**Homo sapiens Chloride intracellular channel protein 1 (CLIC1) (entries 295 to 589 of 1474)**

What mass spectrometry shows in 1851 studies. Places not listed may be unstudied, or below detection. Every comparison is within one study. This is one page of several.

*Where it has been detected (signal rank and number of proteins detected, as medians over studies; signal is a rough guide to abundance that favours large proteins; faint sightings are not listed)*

• cancer-associated fibroblasts; #190 of 6700 (2 studies, 53 to 330)
• A2780 cells; #180 of 6100 (4 studies, 100 to 350)
• DKFZ-BT66 cells; #180 of 5700 (1 study)
• iPSC-derived microglia; #160 of 4800 (4 studies, 76 to 290)
• SKOV3-IP1 cells; #180 of 6300 (1 study)
• CCRF-CEM cells; #140 of 3600 (1 study)
• iPSC-derived midbrain progenitor cells; #190 of 6700 (1 study)
• PC-3 and PC-3M cells; #120 of 2600 (1 study)
• 786-O cells; #95 of 1600 (3 studies, 30 to 250)
• neutrophils; #130 of 2900 (5 studies, 110 to 240)
• ACHN cells; #140 of 3400 (1 study)
• KM12C cells; #200 of 6800 (1 study)
• U251 cells; #180 of 5400 (3 studies, 140 to 200)
• BT-474 cells; #180 of 5800 (4 studies, 47 to 420)
• MRC-5 cells; #140 of 3500 (3 studies, 60 to 240)
• OCI-AML5 cells; #180 of 5900 (1 study)
• SUM159PT cells; #180 of 5600 (6 studies, 64 to 500)
• NT2-D1 cells; #170 of 4800 (1 study)
• A549 cells (Homo sapiens with Influenza B virus); #180 of 5300 (1 study)
• foreskin fibroblasts; #130 of 3000 (3 studies, 120 to 610)
• ERα-CALUX cells; #170 of 4700 (1 study)
• Hs 766T cells; #120 of 2400 (2 studies, 100 to 130)
• low-density neutrophils; #140 of 3200 (1 study)
• ME-1 cells; #180 of 5800 (1 study)
• ocular surface; #97 of 1600 (1 study)
• coronary artery endothelial cells; #150 of 3900 (4 studies, 95 to 370)
• HPNE cells; #130 of 2600 (2 studies, 100 to 150)
• glomeruli; #98 of 1600 (3 studies, 96 to 220)
• NCI-H1975 cells; #180 of 5500 (2 studies)
• A375 cells; #180 of 5500 (15 studies, middle half 140 to 250)
• CD3+ T cells; #140 of 3100 (1 study)
• peripheral blood mononuclear cells; #190 of 5900 (5 studies, 51 to 270)
• fibroblasts (Homo sapiens with human cytomegalovirus); #200 of 6600 (1 study)
• 143B cells; #170 of 4500 (1 study)
• MD55A3 cells; #220 of 7700 (1 study)
• UMRC-2 cells; #120 of 2400 (1 study)
• jejunal enterocytes; #200 of 6200 (1 study)
• neural progenitor cells; #190 of 5700 (5 studies, 89 to 410)
• PEER cells; #150 of 3400 (1 study)
• H226 cells; #140 of 3100 (1 study)
• SCC13 cells; #170 of 4400 (1 study)
• MCF10A cells; #150 of 3400 (11 studies, middle half 120 to 260)
• proximal colon; #100 of 1600 (1 study)
• Capan-2 cells; #120 of 2400 (3 studies, 86 to 130)
• RS4;11 cells; #200 of 5800 (1 study)
• cerebral organoids; #190 of 5400 (9 studies, middle half 160 to 270)
• tear fluid; #120 of 2100 (8 studies, middle half 92 to 140)
• A431 cells; #200 of 6200 (4 studies, 94 to 330)
• trophoblast stem cells; #190 of 5200 (2 studies, 170 to 210)
• distal colon; #100 of 1600 (1 study)
• LS174T cells; #180 of 4700 (2 studies, 140 to 220)
• SD-1 cells; #200 of 5700 (1 study)
• SK-MEL-2 cells; #210 of 6600 (1 study)
• regulatory T cells; #150 of 3100 (1 study)
• OMM2.5 cells; #150 of 3400 (1 study)
• H292 cells; #110 of 1700 (1 study)
• WPMY-1 cells; #150 of 3100 (1 study)
• DAOY cells; #210 of 5900 (2 studies, 26 to 390)
• umbilical vein endothelial cells; #170 of 4100 (6 studies, 61 to 400)
• renal proximal tubular epithelial cells (Homo sapiens with BK polyomavirus); #230 of 7500 (1 study)
• terminal ileum; #100 of 1500 (1 study)
• HFFF-TERT fibroblasts (Homo sapiens with Vaccinia virus); #220 of 6900 (2 studies, 160 to 290)
• MCF7 cells; #180 of 4200 (37 studies, middle half 100 to 260)
• testicular peritubular cells; #140 of 2600 (2 studies, 120 to 150)
• amnion; #130 of 2100 (1 study)
• renal proximal tubular epithelial cells; #240 of 7500 (1 study)
• kidney organoids; #170 of 3800 (2 studies, 94 to 250)
• lung tumor; #190 of 4700 (5 studies, 100 to 240)
• NCI-H660 cells; #270 of 9500 (1 study)
• SIG-M5 cells; #210 of 5800 (1 study)
• alveolar type 2 epithelial cells; #140 of 2600 (1 study)
• umbilical cord blood; #130 of 2200 (1 study)
• acute myeloid leukemia cells; #180 of 4300 (1 study)
• thrombus; #120 of 1800 (2 studies, 70 to 170)
• bronchial epithelial cells (Homo sapiens with Severe acute respiratory syndrome-related coronavirus); #210 of 5400 (1 study)
• P12-ICHIKAWA cells; #160 of 3300 (1 study)
• T47D cells; #180 of 4300 (8 studies, middle half 110 to 510)
• Caki-1 cells; #130 of 2200 (3 studies, 72 to 140)
• stem cell-derived islets; #200 of 4700 (1 study)
• iPSC-derived cardiomyocyte differentiation culture; #190 of 4400 (1 study)
• patient-derived glioblastoma cells; #180 of 4100 (1 study)
• skin-derived mast cells; #180 of 4100 (1 study)
• bronchial epithelial cells; #180 of 3700 (3 studies, 110 to 180)
• gastric tumor tissue; #110 of 1500 (1 study)
• DLD-1 cells; #180 of 3800 (9 studies, middle half 150 to 190)
• HEK293A cells; #190 of 4400 (1 study)
• CuFi-5 cells; #180 of 3700 (1 study)
• seminal plasma; #81 of 780 (1 study)
• U-87 MG cells; #210 of 5200 (4 studies, 99 to 630)
• JSQ-3 cells; #170 of 3300 (1 study)
• OSU-CLL cells; #85 of 840 (1 study)
• BeWo b30 cells; #190 of 4000 (1 study)
• NIH:OVCAR-3 cells; #210 of 4900 (1 study)
• SK-OV-3 cells; #170 of 3400 (6 studies, 69 to 400)
• AC16 cells (Homo sapiens with Severe acute respiratory syndrome coronavirus 2); #200 of 4400 (1 study)
• MRC-5 cells (Homo sapiens with Simian adenovirus Y25 with Severe acute respiratory syndrome coronavirus 2); #230 of 5900 (1 study)
• CD34+ bone marrow cells; #190 of 4100 (1 study)
• KARPAS-45 cells; #170 of 3400 (1 study)
• QBI-293 cells; #250 of 7000 (1 study)
• colon mucosa; #180 of 3700 (4 studies, 170 to 190)
• colon; #200 of 4300 (9 studies, middle half 160 to 380)
• bone marrow mesenchymal stromal cells; #210 of 4800 (2 studies)
• WM-266-4 cells; #150 of 2500 (1 study)
• RMG-1 cells; #150 of 2500 (1 study)
• dermal interstitial fluid; #110 of 1300 (1 study)
• esophageal epithelium; #150 of 2500 (1 study)
• CD4+CCR6+ T cells; #220 of 5000 (1 study)
• HFFF-TERT fibroblasts; #250 of 6900 (2 studies, 150 to 360)
• SK-MEL-28 cells; #260 of 7000 (2 studies, 160 to 360)
• skull; #200 of 4200 (2 studies, 190 to 200)
• transplanted colon organoids; #210 of 4700 (1 study)
• PeTa cells; #190 of 3700 (1 study)
• MNT-1 cells; #230 of 5800 (2 studies, 180 to 290)
• TT cells; #280 of 8100 (1 study)
• T cells; #190 of 3700 (7 studies, 34 to 510)
• pancreatic cancer cells; #240 of 6300 (3 studies, 130 to 1200)
• meibomian gland carcinoma cells; #190 of 3800 (1 study)
• MOLT-16 cells; #180 of 3400 (1 study)
• luminal progenitor cells; #240 of 5800 (1 study)
• HMC3 cells; #290 of 8100 (2 studies, 85 to 490)
• stem cell-derived cerebral organoids; #240 of 5600 (1 study)
• NB1 cells; #290 of 8300 (2 studies, 110 to 480)
• MelJuSo cells; #230 of 5000 (2 studies, 120 to 330)
• pancreatic ductal adenocarcinoma cells; #120 of 1400 (1 study)
• ileum; #190 of 3500 (1 study)
• HFE cells; #130 of 1700 (1 study)
• prostate cancer organoids; #270 of 7100 (1 study)
• Jurkat cells; #230 of 5000 (20 studies, middle half 180 to 290)
• gingiva; #120 of 1400 (1 study)
• WI-38 cells; #160 of 2500 (1 study)
• RD cells; #290 of 7700 (2 studies, 47 to 520)
• HFF-1 cells (Homo sapiens with Human betaherpesvirus 5); #230 of 5100 (1 study)
• iPSC-derived neurons; #270 of 6800 (6 studies, 160 to 980)
• 92-1 cells; #180 of 2900 (1 study)
• brainstem organoids; #180 of 3000 (1 study)
• Ewing sarcoma cells; #280 of 7300 (1 study)
• H4 neuroglioma cells; #200 of 3500 (1 study)
• H4 cells; #240 of 5100 (1 study)
• SET-2 cells; #260 of 5900 (1 study)
• low-grade serous ovarian cancer cells; #200 of 3400 (1 study)
• iPSC-derived astrocytes; #280 of 6800 (4 studies, 120 to 380)
• WaGa cells (Homo sapiens with Merkel cell polyomavirus); #220 of 4200 (1 study)
• HK-2 cells; #230 of 4600 (2 studies, 170 to 280)
• H460 cells; #230 of 4800 (2 studies, 52 to 410)
• synovial fibroblasts; #160 of 2200 (3 studies, 140 to 180)
• pancreatic β-like cell spheroids; #160 of 2400 (1 study)
• A549 cells; #260 of 6200 (33 studies, middle half 190 to 450)
• A-498 cells; #250 of 5300 (2 studies, 120 to 380)
• HPB-ALL cells; #190 of 3200 (1 study)
• Caco-2 cells (Homo sapiens with Severe acute respiratory syndrome coronavirus 2); #240 of 5100 (4 studies, 90 to 370)
• organotypic epidermis; #280 of 6700 (1 study)
• RERF-LC-KJ cells; #200 of 3300 (1 study)
• Tig120 fibroblasts; #200 of 3500 (1 study)
• anus; #170 of 2600 (1 study)
• SK-N-SH cells (Homo sapiens with West Nile virus); #200 of 3200 (1 study)
• NALM-6 cells; #310 of 8100 (1 study)
• aortic smooth muscle cells; #250 of 5300 (1 study)
• kidney cortex; #190 of 3100 (3 studies, 43 to 720)
• HBEC3-KT cells; #240 of 4600 (1 study)
• naive T cells; #250 of 5400 (1 study)
• colon organoids; #200 of 3300 (3 studies, 49 to 240)
• esophagus; #180 of 2800 (6 studies, 77 to 290)
• endometrial stromal cells; #120 of 1300 (1 study)
• A549-hACE2 cells; #290 of 6700 (1 study)
• gingival crevicular fluid (Homo sapiens with microbial community); #170 of 2500 (1 study)
• Calu-3 cells; #300 of 7400 (2 studies, 18 to 590)
• urothelial cells (Homo sapiens with BK polyomavirus); #310 of 7500 (1 study)
• ovarian clear cell carcinoma cells; #280 of 6100 (1 study)
• gastric tumor stroma; #140 of 1500 (1 study)
• Patu-T cells; #190 of 2800 (1 study)
• A549-hACE2 cells (Homo sapiens with Severe acute respiratory syndrome coronavirus 2); #290 of 6700 (1 study)
• hematopoietic stem cells; #210 of 3500 (1 study)
• AMO-1 cells; #220 of 3900 (2 studies, 4 to 440)
• 22Rv1 cells; #250 of 5100 (9 studies, middle half 170 to 430)
• bronchoalveolar lavage fluid; #150 of 1800 (5 studies, 84 to 220)
• intermediate monocytes; #230 of 4100 (1 study)
• paraganglioma; #210 of 3500 (1 study)
• lung; #200 of 3200 (10 studies, middle half 170 to 230)
• pancreatic tumor stroma; #160 of 1900 (1 study)
• 451Lu cells; #230 of 4000 (1 study)
• upper respiratory tract swabs (Homo sapiens with Severe acute respiratory syndrome coronavirus 2); #120 of 1200 (1 study)
• hepatic stellate cells; #290 of 6400 (1 study)
• SK-N-SH cells (Homo sapiens with Japanese encephalitis virus); #200 of 3200 (1 study)
• H1944 cells; #190 of 2700 (1 study)
• ReN-derived astrocytes; #180 of 2300 (1 study)
• A673 cells; #280 of 5900 (2 studies, 200 to 360)
• coronary artery smooth muscle cells; #220 of 3600 (2 studies, 160 to 280)
• SUP-T1 cells; #190 of 2700 (2 studies, 150 to 230)
• Ramos cells; #250 of 4500 (5 studies, 120 to 1400)
• breast tumor; #210 of 3200 (9 studies, middle half 190 to 290)
• JJN-3 cells; #340 of 8400 (1 study)
• induced pluripotent stem cells; #310 of 7000 (20 studies, middle half 220 to 440)
• ABC-1 cells; #210 of 3300 (1 study)
• CHLA-266 cells; #200 of 2700 (1 study)
• MDA-MB-436 cells; #150 of 1600 (1 study)
• stem cell-derived cardiomyocyte aggregates; #240 of 4000 (1 study)
• A549 cells (Homo sapiens with Simian adenovirus Y25 with Severe acute respiratory syndrome coronavirus 2); #300 of 6400 (1 study)
• CD4+ T cells; #200 of 2700 (5 studies, 62 to 1300)
• pluripotent stem cells; #280 of 5600 (1 study)
• sperm; #190 of 2600 (9 studies, middle half 130 to 500)
• Hs 578T cells; #280 of 5600 (2 studies, 190 to 380)
• hepatic progenitor cells; #220 of 3400 (1 study)
• kidney tubular epithelial cells; #360 of 9200 (1 study)
• Huh7 cells (Homo sapiens with Dengue virus); #160 of 1800 (1 study)
• urothelial cells; #330 of 7500 (1 study)
• iPSC-derived dopaminergic neurons; #360 of 8800 (1 study)
• honeycomb cyst airway; #230 of 3500 (1 study)
• oral squamous cell carcinoma; #260 of 4600 (1 study)
• skeletal muscle myotubes; #230 of 3400 (2 studies, 44 to 410)
• SCaBER cells; #290 of 5400 (1 study)
• fibroblasts; #300 of 5700 (6 studies, 34 to 540)
• small airway; #200 of 2600 (1 study)
• mesangial cells; #320 of 6800 (1 study)
• neural stem cell spheroids; #200 of 2600 (1 study)
• Kasumi-1 cells; #270 of 4500 (3 studies, 70 to 270)
• H1975 cells; #220 of 3000 (1 study)
• fibroblasts (Homo sapiens with Murine respirovirus); #340 of 7300 (1 study)
• rectal cancer; #250 of 4000 (1 study)
• EA.hy926 cells; #350 of 7900 (2 studies, 280 to 420)
• SNU-C5 cells (Homo sapiens with Escherichia coli); #380 of 9100 (1 study)
• IMR-90 cells; #350 of 7500 (1 study)
• LN-18 cells; #190 of 2300 (1 study)
• bladder cancer cell lines; #280 of 4900 (1 study)
• oral squamous cell carcinoma tissue; #170 of 1700 (1 study)
• ALL-SIL cells; #230 of 3300 (1 study)
• PNT1A cells; #300 of 5300 (1 study)
• epidermis; #190 of 2100 (4 studies, 150 to 240)
• UM-UC-3 cells; #260 of 4100 (2 studies, 130 to 390)
• hepatocyte-like cells; #230 of 3300 (1 study)
• NCI-H838 cells; #230 of 3100 (1 study)
• A549 cells (Homo sapiens with Influenza A virus); #350 of 7100 (4 studies, 130 to 1800)
• cartilage chondrocytes; #230 of 3100 (1 study)
• LN-229 cells; #180 of 2000 (2 studies, 150 to 220)
• telencephalic organoids; #320 of 5900 (1 study)
• WM989-A6-G3 cells; #70 of 280 (1 study)
• SNU-C5 cells; #370 of 8000 (1 study)
• HMy2.C1R cells; #360 of 7700 (1 study)
• LNCaP cells; #290 of 5000 (8 studies, middle half 180 to 380)
• brown adipocytes; #230 of 3100 (1 study)
• semen; #150 of 1300 (2 studies, 84 to 220)
• BT-20 cells; #330 of 6000 (2 studies, 86 to 570)
• T-REx-293 cells; #350 of 7100 (2 studies, 320 to 390)
• ARPE-19 cells; #340 of 6600 (2 studies, 86 to 600)
• menstrual blood-derived mesenchymal stem cells; #150 of 1300 (1 study)
• A549-ACE2 cells (Homo sapiens with Severe acute respiratory syndrome-related coronavirus); #320 of 5700 (1 study)
• uterine fluid; #210 of 2400 (1 study)
• conventional CD4+ T cells; #230 of 3000 (1 study)
• A549 cells (Homo sapiens with Severe acute respiratory syndrome coronavirus 2); #270 of 4100 (4 studies, 160 to 660)
• teratoma; #250 of 3400 (1 study)
• induced hepatocytes; #330 of 5900 (1 study)
• small intestine epithelium; #130 of 890 (1 study)
• Ewing sarcoma xenograft tumors (Homo sapiens with Mus musculus); #320 of 5600 (1 study)
• VCaP cells; #340 of 6300 (2 studies, 260 to 430)
• OCI-Ly1 cells; #390 of 7900 (1 study)
• lung adenocarcinoma cells; #370 of 7100 (2 studies, 120 to 620)
• HAP1 cells; #360 of 7000 (12 studies, middle half 220 to 570)
• TEX cells; #360 of 6800 (1 study)
• OKF6/TERT1 cells; #280 of 4100 (1 study)
• colon submucosa/wall; #240 of 3000 (1 study)
• intervertebral disc (Homo sapiens with Mycobacterium tuberculosis); #160 of 1400 (1 study)
• RT-112 cells; #220 of 2600 (2 studies, 120 to 330)
• leukocytes; #130 of 880 (1 study)
• colorectal cancer organoids; #300 of 4600 (4 studies, 73 to 700)
• CHP-212 cells; #200 of 1900 (1 study)
• spleen; #260 of 3200 (1 study)
• placental villi (Homo sapiens with Zika virus); #260 of 3200 (1 study)
• sputum; #140 of 960 (5 studies, 140 to 310)
• A549-ACE2 cells (Homo sapiens with Severe acute respiratory syndrome coronavirus 2); #340 of 5700 (3 studies, 330 to 500)
• cardiac organoids; #330 of 5200 (2 studies, 170 to 490)
• KMS-34 cells; #310 of 4700 (1 study)
• SK-N-BE(2) cells; #370 of 6600 (2 studies, 92 to 660)
• mammary xenograft tumor (Homo sapiens with Mus musculus); #420 of 8100 (1 study)
• ovarian carcinoma; #310 of 4400 (1 study)
• pericytes; #380 of 6500 (1 study)
• MO3.13 cells; #200 of 1800 (4 studies, 40 to 290)
• SNU-423 cells; #380 of 6600 (1 study)
• HaCaT cells; #230 of 2300 (10 studies, middle half 160 to 250)
• glomerulus; #190 of 1600 (6 studies, 65 to 340)
• SK-N-SH cells; #270 of 3300 (1 study)
• ascending colon; #230 of 2300 (1 study)
• carotid atherosclerotic plaque; #260 of 3000 (2 studies, 180 to 340)
• sonicate fluid; #210 of 1900 (2 studies, 200 to 220)
• 2102Ep cells; #270 of 3200 (1 study)
• LUHMES cells; #330 of 4700 (2 studies, 300 to 360)
• placental villi; #280 of 3200 (1 study)
• femoral artery; #300 of 3600 (1 study)
• medulloblastoma; #430 of 7700 (2 studies, 420 to 450)
• iPSC-derived podocytes; #290 of 3400 (1 study)
• HFFF2 cells; #400 of 6700 (1 study)
• A549-ACE2 cells; #370 of 5700 (3 studies, 280 to 560)
• UPMM2 cells; #270 of 3000 (1 study)
• naive pluripotent stem cells; #320 of 4300 (1 study)
• lung alveoli; #200 of 1700 (1 study)
• podocytes; #260 of 2700 (2 studies, 98 to 410)
• imBMEP-A cells; #290 of 3500 (1 study)